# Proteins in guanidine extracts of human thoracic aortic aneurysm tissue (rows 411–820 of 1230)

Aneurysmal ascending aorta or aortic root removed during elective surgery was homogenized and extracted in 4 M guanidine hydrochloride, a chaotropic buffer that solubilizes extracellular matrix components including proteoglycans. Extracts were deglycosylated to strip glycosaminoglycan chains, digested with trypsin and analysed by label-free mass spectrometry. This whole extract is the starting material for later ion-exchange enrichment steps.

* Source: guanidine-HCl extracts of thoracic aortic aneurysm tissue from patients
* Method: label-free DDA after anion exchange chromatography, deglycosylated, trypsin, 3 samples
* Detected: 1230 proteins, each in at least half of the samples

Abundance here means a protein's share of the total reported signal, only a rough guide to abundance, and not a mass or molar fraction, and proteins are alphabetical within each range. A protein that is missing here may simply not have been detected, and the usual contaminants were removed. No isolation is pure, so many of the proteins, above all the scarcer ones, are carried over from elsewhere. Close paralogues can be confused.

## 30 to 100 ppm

| gene | description |
| --- | --- |
| ACTR1A | Alpha-centractin |
| ADH1C | Alcohol dehydrogenase 1C |
| AGT | Angiotensinogen |
| AKR1C1 | Aldo-keto reductase family 1 member C1 |
| AKR7A2 | Aflatoxin B1 aldehyde reductase member 2 |
| ANK1 | Ankyrin-1 |
| ANP32B | Acidic leucine-rich nuclear phosphoprotein 32 family member B |
| ANXA7 | Annexin A7 |
| AQP1 | Aquaporin-1 |
| ARHGDIB | Rho GDP-dissociation inhibitor 2 |
| ARPC1A | Actin-related protein 2/3 complex subunit 1A |
| ARPC5 | Actin-related protein 2/3 complex subunit 5 |
| ATIC | Bifunctional purine biosynthesis protein ATIC |
| ATL3 | Atlastin-3 |
| BLVRA | Biliverdin reductase A |
| C1QA | Complement C1q subcomponent subunit A |
| C1R | Complement C1r subcomponent |
| C1S | Complement C1s subcomponent |
| C2 | Complement C2 |
| C4B | Complement C4-B |
| C6 | Complement component C6 |
| C7 | Complement component C7 |
| CALM3/CALM2/CALM1 | Calmodulin-3 |
| CAND1 | Cullin-associated NEDD8-dissociated protein 1 |
| CAPN1 | Calpain-1 catalytic subunit |
| CAPNS1 | Calpain small subunit 1 |
| CCL18 | C-C motif chemokine 18 |
| CCT3 | T-complex protein 1 subunit gamma |
| CCT4 | T-complex protein 1 subunit delta |
| CCT5 | T-complex protein 1 subunit epsilon |
| CCT6A | T-complex protein 1 subunit zeta |
| CCT7 | T-complex protein 1 subunit eta |
| CD44 | CD44 antigen |
| CD81 | CD81 antigen |
| CD9 | CD9 antigen |
| CDC42 | Cell division control protein 42 homolog |
| CES1 | Liver carboxylesterase 1 |
| CFI | Complement factor I |
| CFL2 | Cofilin-2 |
| COL16A1 | Collagen alpha-1(XVI) chain |
| CPNE3 | Copine-3 |
| CPPED1 | Serine/threonine-protein phosphatase CPPED1 |
| CRIP1 | Cysteine-rich protein 1 |
| CRYZ | Quinone oxidoreductase |
| CTNNA1 | Catenin alpha-1 |
| CTSB | Cathepsin B |
| DBNL | Drebrin-like protein |
| DCTN1 | Dynactin subunit 1 |
| DCTN2 | Dynactin subunit 2 |
| DDAH2 | Putative hydrolase DDAH2 |
| DDT/DDTL | D-dopachrome decarboxylase |
| DDX39B/DDX39A | Spliceosome RNA helicase DDX39B |
| DUSP3 | Dual specificity protein phosphatase 3 |
| DYNLL1 | Dynein light chain 1, cytoplasmic |
| EDIL3 | EGF-like repeat and discoidin I-like domain-containing protein 3 |
| EEF1D | Elongation factor 1-delta |
| EEF1G | Elongation factor 1-gamma |
| EFHD1 | EF-hand domain-containing protein D1 |
| EIF4A2 | Eukaryotic initiation factor 4A-II |
| EIF4H | Eukaryotic translation initiation factor 4H |
| ESYT1 | Extended synaptotagmin-1 |
| F13A1 | Coagulation factor XIII A chain |
| FABP3 | Fatty acid-binding protein, heart |
| FABP4 | Fatty acid-binding protein, adipocyte |
| FBN1 | Fibrillin-1 |
| FLNB | Filamin-B |
| FNDC1 | Fibronectin type III domain-containing protein 1 |
| FTL | Ferritin light chain |
| G6PD | Glucose-6-phosphate 1-dehydrogenase |
| GJA1 | Gap junction alpha-1 protein |
| GLUD1/GLUD2 | Glutamate dehydrogenase 1, mitochondrial |
| GNB1 | Guanine nucleotide-binding protein G(I)/G(S)/G(T) subunit beta-1 |
| GRHPR | Glyoxylate reductase/hydroxypyruvate reductase |
| GSTM2 | Glutathione S-transferase Mu 2 |
| GSTM3 | Glutathione S-transferase Mu 3 |
| GSTO1 | Glutathione S-transferase omega-1 |
| HDGF | Hepatoma-derived growth factor |
| HLA-DRA | HLA class II histocompatibility antigen, DR alpha chain |
| HMCN1 | Hemicentin-1 |
| HNRNPA1/HNRNPA1L2 | Heterogeneous nuclear ribonucleoprotein A1 |
| HNRNPC/HNRNPCL1/HNRNPCL3/… | Heterogeneous nuclear ribonucleoproteins C1/C2 |
| HNRNPD | Heterogeneous nuclear ribonucleoprotein D0 |
| HNRNPH1 | Heterogeneous nuclear ribonucleoprotein H |
| HNRNPL | Heterogeneous nuclear ribonucleoprotein L |
| HNRNPM | Heterogeneous nuclear ribonucleoprotein M |
| HNRNPU | Heterogeneous nuclear ribonucleoprotein U |
| HSPA2 | Heat shock-related 70 kDa protein 2 |
| HSPA4 | Heat shock 70 kDa protein 4 |
| HSPA9 | Stress-70 protein, mitochondrial |
| HSPD1 | 60 kDa heat shock protein, mitochondrial |
| IGHA2 | Immunoglobulin heavy constant alpha 2 |
| IGHV4-4/IGHV4-61/IGHV4-59/… | Immunoglobulin heavy variable 4-4 |
| IGHV5-51/IGHV5-10-1 | Immunoglobulin heavy variable 5-51 |
| IGKV4-1 | Immunoglobulin kappa variable 4-1 |
| IGLV3-21 | Immunoglobulin lambda variable 3-21 |
| IMMT | MICOS complex subunit MIC60 |
| ITGB5 | Integrin beta-5 |
| ITGBL1 | Integrin beta-like protein 1 |
| ITIH5 | Inter-alpha-trypsin inhibitor heavy chain H5 |
| KANK2 | KN motif and ankyrin repeat domain-containing protein 2 |
| KCTD12 | BTB/POZ domain-containing protein KCTD12 |
| KIF5B | Kinesin-1 heavy chain |
| KPNB1 | Importin subunit beta-1 |
| KRT8 | Keratin, type II cytoskeletal 8 |
| LBP | Lipopolysaccharide-binding protein |
| LCP1 | Plastin-2 |
| LGALS3 | Galectin-3 |
| LIMS1 | LIM and senescent cell antigen-like-containing domain protein 1 |
| LMNB2 | Lamin-B2 |
| LTA4H | Leukotriene A-4 hydrolase |
| MAMDC2 | MAM domain-containing protein 2 |
| MAPK1 | Mitogen-activated protein kinase 1 |
| MAPRE1 | Microtubule-associated protein RP/EB family member 1 |
| MATN2 | Matrilin-2 |
| MGP | Matrix Gla protein |
| MIF | Macrophage migration inhibitory factor |
| MTHFD1 | C-1-tetrahydrofolate synthase, cytoplasmic |
| MVP | Major vault protein |
| MYL3/MYL1 | Myosin light chain 3 |
| MYOF | Myoferlin |
| NAP1L4 | Nucleosome assembly protein 1-like 4 |
| NCL | Nucleolin |
| NDRG1 | Protein NDRG1 |
| NID2 | Nidogen-2 |
| NPM1 | Nucleophosmin |
| NPNT | Nephronectin |
| OLFML3 | Olfactomedin-like protein 3 |
| OMD | Osteomodulin |
| ORM1 | Alpha-1-acid glycoprotein 1 |
| ORM2 | Alpha-1-acid glycoprotein 2 |
| PDCD6IP | Programmed cell death 6-interacting protein |
| PDLIM2 | PDZ and LIM domain protein 2 |
| PDLIM4 | PDZ and LIM domain protein 4 |
| PFKL | ATP-dependent 6-phosphofructokinase, liver type |
| PFKM | ATP-dependent 6-phosphofructokinase, muscle type |
| PFN2 | Profilin-2 |
| PGD | 6-phosphogluconate dehydrogenase, decarboxylating |
| PLIN3 | Perilipin-3 |
| PLTP | Phospholipid transfer protein |
| PLXDC2 | Plexin domain-containing protein 2 |
| PNP | Purine nucleoside phosphorylase |
| PPP1R12A | Protein phosphatase 1 regulatory subunit 12A |
| PPP1R14A | Protein phosphatase 1 regulatory subunit 14A |
| PPP2CA/PPP2CB | Serine/threonine-protein phosphatase 2A catalytic subunit alpha isoform |
| PRDX4 | Peroxiredoxin-4 |
| PRDX5 | Peroxiredoxin-5, mitochondrial |
| PRKAR2A | cAMP-dependent protein kinase type II-alpha regulatory subunit |
| PRKCSH | Glucosidase 2 subunit beta |
| PSMA5 | Proteasome subunit alpha type-5 |
| PSMA6 | Proteasome subunit alpha type-6 |
| PSMA7/PSMA8 | Proteasome subunit alpha type-7 |
| PSMD2 | 26S proteasome non-ATPase regulatory subunit 2 |
| PTBP1 | Polypyrimidine tract-binding protein 1 |
| PTGES3 | Prostaglandin E synthase 3 |
| PTGIS | Prostacyclin synthase |
| PURA | Transcriptional activator protein Pur-alpha |
| RAB11B/RAB11A | Ras-related protein Rab-11B |
| RAB6A/RAB6B | Ras-related protein Rab-6A |
| RACK1 | Small ribosomal subunit protein RACK1 |
| RAN | GTP-binding nuclear protein Ran |
| RAP1B/RAP1BL | Ras-related protein Rap-1b |
| RBP4 | Retinol-binding protein 4 |
| RCN1 | Reticulocalbin-1 |
| RPL12 | Large ribosomal subunit protein uL11 |
| RPL23 | Large ribosomal subunit protein uL14 |
| RPLP0/RPLP0P6 | Large ribosomal subunit protein uL10 |
| RPS3A | Small ribosomal subunit protein eS1 |
| RPS4X/RPS4Y1 | Small ribosomal subunit protein eS4, X isoform |
| RPSA/RPSA2 | Small ribosomal subunit protein uS2 |
| RTN4 | Reticulon-4 |
| S100A8 | Protein S100-A8 |
| S100A9 | Protein S100-A9 |
| SBDS | Ribosome maturation protein SBDS |
| SBSPON | Somatomedin-B and thrombospondin type-1 domain-containing protein |
| SERPINA4 | Kallistatin |
| SERPINB6 | Serpin B6 |
| SERPIND1 | Heparin cofactor 2 |
| SERPINF2 | Alpha-2-antiplasmin |
| SET/SETSIP | Protein SET |
| SFPQ | Splicing factor, proline- and glutamine-rich |
| SLC4A1 | Band 3 anion transport protein |
| SLPI | Antileukoproteinase |
| SMOC2 | SPARC-related modular calcium-binding protein 2 |
| SND1 | Staphylococcal nuclease domain-containing protein 1 |
| SOD2 | Superoxide dismutase [Mn], mitochondrial |
| SPON1 | Spondin-1 |
| STOM | Stomatin |
| SUSD5 | Sushi domain-containing protein 5 |
| SVIL | Supervillin |
| SYNCRIP | Heterogeneous nuclear ribonucleoprotein Q |
| SYNM | Synemin |
| TALDO1 | Transaldolase |
| TCP1 | T-complex protein 1 subunit alpha |
| TIMP1 | Metalloproteinase inhibitor 1 |
| TIMP2 | Metalloproteinase inhibitor 2 |
| TIMP3 | Metalloproteinase inhibitor 3 |
| TLN2 | Talin-2 |
| TPM2 | Tropomyosin beta chain |
| TPSB2/TPSAB1/TPSD1 | Tryptase beta-2 |
| TPT1 | Translationally-controlled tumor protein |
| TRIP6 | Thyroid receptor-interacting protein 6 |
| TTN | Titin |
| TUBA4A | Tubulin alpha-4A chain |
| TUBB2A | Tubulin beta-2A chain |
| TUBB6 | Tubulin beta-6 chain |
| TXNDC5 | Thioredoxin domain-containing protein 5 |
| TXNL1 | Thioredoxin-like protein 1 |
| UBE2L3/UBE2L5 | Ubiquitin-conjugating enzyme E2 L3 |
| UBE2N | Ubiquitin-conjugating enzyme E2 N |
| UGP2 | UTP--glucose-1-phosphate uridylyltransferase |
| USP5 | Ubiquitin carboxyl-terminal hydrolase 5 |
| UTRN | Utrophin |
| VDAC1 | Non-selective voltage-gated ion channel VDAC1 |
| VDAC2 | Non-selective voltage-gated ion channel VDAC2 |
| VPS35 | Vacuolar protein sorting-associated protein 35 |
| XRCC5 | X-ray repair cross-complementing protein 5 |
| XRCC6 | X-ray repair cross-complementing protein 6 |

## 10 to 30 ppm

| gene name | protein |
| --- | --- |
| ABHD14B | Putative protein-lysine deacylase ABHD14B |
| ACADVL | Very long-chain specific acyl-CoA dehydrogenase, mitochondrial |
| ACAT1 | Acetyl-CoA acetyltransferase, mitochondrial |
| ACLY | ATP-citrate synthase |
| ACO2 | Aconitate hydratase, mitochondrial |
| ACTR1B | Beta-centractin |
| AHCY | Adenosylhomocysteinase |
| ALAD | Delta-aminolevulinic acid dehydratase |
| ALDH9A1 | 4-trimethylaminobutyraldehyde dehydrogenase |
| AP2A1 | AP-2 complex subunit alpha-1 |
| AP2M1 | AP-2 complex subunit mu |
| APP | Amyloid-beta precursor protein |
| ARL6IP5 | PRA1 family protein 3 |
| ARPC3 | Actin-related protein 2/3 complex subunit 3 |
| ASPH | Aspartyl/asparaginyl beta-hydroxylase |
| ATP5F1C | ATP synthase F(1) complex subunit gamma, mitochondrial |
| ATP5PO | ATP synthase peripheral stalk subunit OSCP, mitochondrial |
| ATP6V0D1 | V-type proton ATPase subunit d 1 |
| B2M | Beta-2-microglobulin |
| BAG2 | BAG family molecular chaperone regulator 2 |
| BAG3 | BAG family molecular chaperone regulator 3 |
| BANF1 | Barrier-to-autointegration factor |
| BCAM | Basal cell adhesion molecule |
| BDH2 | Dehydrogenase/reductase SDR family member 6 |
| C11orf54 | Ester hydrolase C11orf54 |
| C1QTNF5 | Complement C1q tumor necrosis factor-related protein 5 |
| CAMK2D | Calcium/calmodulin-dependent protein kinase type II subunit delta |
| CAP2 | Adenylyl cyclase-associated protein 2 |
| CAPG | Macrophage-capping protein |
| CAPZA1 | F-actin-capping protein subunit alpha-1 |
| CAVIN2 | Caveolae-associated protein 2 |
| CBR3 | Carbonyl reductase [NADPH] 3 |
| CD59 | CD59 glycoprotein |
| CDC37 | Hsp90 co-chaperone Cdc37 |
| CFP | Properdin |
| CKAP4 | Cytoskeleton-associated protein 4 |
| CMPK1 | UMP-CMP kinase |
| COPB1 | Coatomer subunit beta |
| COPG1 | Coatomer subunit gamma-1 |
| CRK | Adapter molecule crk |
| CTSG | Cathepsin G |
| DAG1 | Dystroglycan 1 |
| DARS1 | Aspartate--tRNA ligase, cytoplasmic |
| DDX1 | ATP-dependent RNA helicase DDX1 |
| ECHS1 | Enoyl-CoA hydratase, mitochondrial |
| EEF1B2 | Elongation factor 1-beta |
| EHD1 | EH domain-containing protein 1 |
| EIF5 | Eukaryotic translation initiation factor 5 |
| EML2 | Echinoderm microtubule-associated protein-like 2 |
| EPB41 | Protein 4.1 |
| EPB41L2 | Band 4.1-like protein 2 |
| ERLIN2 | Erlin-2 |
| ERP44 | Endoplasmic reticulum resident protein 44 |
| ETF1 | Eukaryotic peptide chain release factor subunit 1 |
| F12 | Coagulation factor XII |
| FGL2 | Fibroleukin |
| FILIP1L | Filamin A-interacting protein 1-like |
| FKBP2 | Peptidyl-prolyl cis-trans isomerase FKBP2 |
| FTH1 | Ferritin heavy chain |
| GBE1 | 1,4-alpha-glucan-branching enzyme |
| GFUS | GDP-L-fucose synthase |
| GLOD4 | Glyoxalase domain-containing protein 4 |
| GLS | Glutaminase kidney isoform, mitochondrial |
| GNAS | Guanine nucleotide-binding protein G(s) subunit alpha isoforms XLas |
| GPX1 | Glutathione peroxidase 1 |
| GRB2 | Growth factor receptor-bound protein 2 |
| GSR | Glutathione reductase, mitochondrial |
| GSTT1 | Glutathione S-transferase theta-1 |
| HAAO | 3-hydroxyanthranilate 3,4-dioxygenase |
| HADH | Hydroxyacyl-coenzyme A dehydrogenase, mitochondrial |
| HAGH | Hydroxyacylglutathione hydrolase, mitochondrial |
| HDGFL3 | Hepatoma-derived growth factor-related protein 3 |
| HDLBP | Vigilin |
| HEBP1 | Heme-binding protein 1 |
| HEBP2 | Heme-binding protein 2 |
| HK1 | Hexokinase-1 |
| HLA-A/HLA-H | HLA class I histocompatibility antigen, A alpha chain |
| HNRNPDL | Heterogeneous nuclear ribonucleoprotein D-like |
| HSD17B10 | 3-hydroxyacyl-CoA dehydrogenase type-2 |
| HSD17B12 | Very-long-chain 3-oxoacyl-CoA reductase |
| HSPA6 | Heat shock 70 kDa protein 6 |
| HYOU1 | Hypoxia up-regulated protein 1 |
| IDH1 | Isocitrate dehydrogenase [NADP] cytoplasmic |
| IGHV1-18 | Immunoglobulin heavy variable 1-18 |
| IGHV1-46/IGHV1-69/IGHV1-8/… | Immunoglobulin heavy variable 1-46 |
| IGHV3-9/IGHV3-43D | Immunoglobulin heavy variable 3-9 |
| IGKV1D-39/IGKV1-39 | Immunoglobulin kappa variable 1D-39 |
| IGKV2-24/IGKV2D-24 | Immunoglobulin kappa variable 2-24 |
| IGKV2D-30/IGKV2-30 | Immunoglobulin kappa variable 2D-30 |
| ILF2 | Interleukin enhancer-binding factor 2 |
| KRT19 | Keratin, type I cytoskeletal 19 |
| KTN1 | Kinectin |
| LAMB1 | Laminin subunit beta-1 |
| LANCL1 | Glutathione S-transferase LANCL1 |
| LAP3 | Cytosol aminopeptidase |
| LRRC17 | Leucine-rich repeat-containing protein 17 |
| MATR3 | Matrin-3 |
| MGST3 | Glutathione S-transferase 3, mitochondrial |
| MPO | Myeloperoxidase |
| MTAP | S-methyl-5'-thioadenosine phosphorylase |
| MYADM | Myeloid-associated differentiation marker |
| NACA | Nascent polypeptide-associated complex subunit alpha, muscle-specific form |
| NAGK | N-acetyl-D-glucosamine kinase |
| NAP1L1 | Nucleosome assembly protein 1-like 1 |
| NAPA | Alpha-soluble NSF attachment protein |
| NSFL1C | NSFL1 cofactor p47 |
| NUTF2 | Nuclear transport factor 2 |
| OLA1 | Obg-like ATPase 1 |
| OLFML1 | Olfactomedin-like protein 1 |
| PACSIN2 | Protein kinase C and casein kinase substrate in neurons protein 2 |
| PAFAH1B1 | Platelet-activating factor acetylhydrolase IB subunit beta |
| PCBP2 | Poly(rC)-binding protein 2 |
| PCMT1 | Protein-L-isoaspartate(D-aspartate) O-methyltransferase |
| PHB1 | Prohibitin 1 |
| PHB2 | Prohibitin-2 |
| PHGDH | D-3-phosphoglycerate dehydrogenase |
| PITPNB | Phosphatidylinositol transfer protein beta isoform |
| PLA2G2A | Phospholipase A2, membrane associated |
| POGLUT3 | Protein O-glucosyltransferase 3 |
| PON1 | Serum paraoxonase/arylesterase 1 |
| PPA1 | Inorganic pyrophosphatase |
| PPP1R12B | Protein phosphatase 1 regulatory subunit 12B |
| PPP1R7 | Protein phosphatase 1 regulatory subunit 7 |
| PRDX3 | Thioredoxin-dependent peroxide reductase, mitochondrial |
| PRKACA | cAMP-dependent protein kinase catalytic subunit alpha |
| PRKAR1A | cAMP-dependent protein kinase type I-alpha regulatory subunit |
| PROS1 | Vitamin K-dependent protein S |
| PRPS1/PRPS2/PRPS1L1 | Ribose-phosphate pyrophosphokinase 1 |
| PRTN3 | Myeloblastin |
| PSMA2 | Proteasome subunit alpha type-2 |
| PSMA4 | Proteasome subunit alpha type-4 |
| PSMB3 | Proteasome subunit beta type-3 |
| PSMD1 | 26S proteasome non-ATPase regulatory subunit 1 |
| PTPA | Serine/threonine-protein phosphatase 2A activator |
| RAB21 | Ras-related protein Rab-21 |
| RAB2A/RAB2B | Ras-related protein Rab-2A |
| RAB7A | Ras-related protein Rab-7a |
| RARRES2 | Retinoic acid receptor responder protein 2 |
| RPL14 | Large ribosomal subunit protein eL14 |
| RPL3 | Large ribosomal subunit protein uL3 |
| RPL30 | Large ribosomal subunit protein eL30 |
| RPL5 | Large ribosomal subunit protein uL18 |
| RPL6 | Large ribosomal subunit protein eL6 |
| RPL7A | Large ribosomal subunit protein eL8 |
| RPN1 | Dolichyl-diphosphooligosaccharide--protein glycosyltransferase subunit 1 |
| RPS10 | Small ribosomal subunit protein eS10 |
| RPS12 | Small ribosomal subunit protein eS12 |
| RPS13 | Small ribosomal subunit protein uS15 |
| RPS15A | Small ribosomal subunit protein uS8 |
| RPS17 | Small ribosomal subunit protein eS17 |
| RPS19 | Small ribosomal subunit protein eS19 |
| RPS2 | Small ribosomal subunit protein uS5 |
| RPS20 | Small ribosomal subunit protein uS10 |
| RPS5 | Small ribosomal subunit protein uS7 |
| RPS7 | Small ribosomal subunit protein eS7 |
| RTCB | RNA-splicing ligase RtcB homolog |
| S100A11 | Protein S100-A11 |
| SCRN1 | Secernin-1 |
| SCUBE3 | Signal peptide, CUB and EGF-like domain-containing protein 3 |
| SDCBP | Syntenin-1 |
| SERPINA5 | Plasma serine protease inhibitor |
| SFXN3 | Sideroflexin-3 |
| SGCD | Delta-sarcoglycan |
| SLMAP | Sarcolemmal membrane-associated protein |
| SNCA | Alpha-synuclein |
| SNRPD3 | Small nuclear ribonucleoprotein Sm D3 |
| SNTB2 | Beta-2-syntrophin |
| SNX18 | Sorting nexin-18 |
| SNX2 | Sorting nexin-2 |
| SOST | Sclerostin |
| SPR | Sepiapterin reductase |
| SQOR | Sulfide:quinone oxidoreductase, mitochondrial |
| SRPX | Sushi repeat-containing protein SRPX |
| SRSF7 | Serine/arginine-rich splicing factor 7 |
| SSB | Lupus La protein |
| STAT3 | Signal transducer and activator of transcription 3 |
| SUB1 | Activated RNA polymerase II transcriptional coactivator p15 |
| TFG | Protein TFG |
| TMED10 | Transmembrane emp24 domain-containing protein 10 |
| TMED9 | Transmembrane emp24 domain-containing protein 9 |
| TMOD1 | Tropomodulin-1 |
| TNFRSF11B | Tumor necrosis factor receptor superfamily member 11B |
| TPD52L2 | Tumor protein D54 |
| TPP1 | Tripeptidyl-peptidase 1 |
| TSN | Translin |
| TUBA1C | Tubulin alpha-1C chain |
| TUFM | Elongation factor Tu, mitochondrial |
| TXNDC17 | Thioredoxin domain-containing protein 17 |
| UGDH | UDP-glucose 6-dehydrogenase |
| UQCRC1 | Cytochrome b-c1 complex subunit 1, mitochondrial |
| USP14 | Ubiquitin carboxyl-terminal hydrolase 14 |
| VASP | Vasodilator-stimulated phosphoprotein |
| XPO1 | Exportin-1 |